hemA (Glutamyl-tRNA reductase), Streptomyces coelicolor

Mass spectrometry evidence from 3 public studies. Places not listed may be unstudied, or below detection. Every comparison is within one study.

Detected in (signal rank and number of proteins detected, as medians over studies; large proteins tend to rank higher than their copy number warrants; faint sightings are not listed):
- cultured cells	#880 of 1800 (3 studies, 450 to 1100)

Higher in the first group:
- atrA overexpression vs empty vector, both in scbA deletion strain, 27 h [Streptomyces coelicolor A3(2) scbA deletion strains grown on solid 79NG medium]: 2.5x (n=3)

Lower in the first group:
- 41 h vs 29 h after inoculation (after vs before phosphate depletion) [mycelium of Streptomyces coelicolor M145 from batch fermentations]: 3.3x (n=3)
- 65 h vs 33 h after inoculation (after vs before phosphate depletion) [mycelium of Streptomyces coelicolor M1152 from batch fermentations]: 1.9x (n=3)